## CTD kinase subunit beta (CTK2), Saccharomyces cerevisiae

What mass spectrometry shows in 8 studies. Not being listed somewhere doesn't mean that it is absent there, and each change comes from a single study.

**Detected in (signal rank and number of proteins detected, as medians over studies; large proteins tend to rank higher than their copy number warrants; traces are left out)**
- cultured cells; rank 2600 of 4500 (7 studies, 1600 to 3200)

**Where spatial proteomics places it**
- nucleus; yeast cells

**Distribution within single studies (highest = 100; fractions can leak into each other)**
- fractions of cultured cells: 78,000 g pellet 100, 1,000 g pellet 50, 24,000 g pellet 39, 12,000 g pellet 30, down to 3,000 g pellet 27

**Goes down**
- Saccharomyces cerevisiae chemostat cultures at dilution rate 0.2 per hour; nitrogen limitation (C/N 50) vs carbon limitation: 1.3-fold (n=2)
- haploid Saccharomyces cerevisiae cells grown in SCD medium; prior heat shock vs no heat shock, 1 h glucose starvation: 1.9-fold (n=4)